Title: GIGYF2, GIGYF2 protein in Bos taurus

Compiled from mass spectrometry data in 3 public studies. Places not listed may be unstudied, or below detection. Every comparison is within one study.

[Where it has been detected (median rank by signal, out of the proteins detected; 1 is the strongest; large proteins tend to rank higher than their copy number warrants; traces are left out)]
MDBK cells; rank 860 of 3100 (1 study)
MDBK cells (Bos taurus with Caprine alphaherpesvirus 1); rank 930 of 3100 (1 study)
testis; rank 2300 of 4400 (1 study)
kidney; rank 3300 of 5200 (1 study)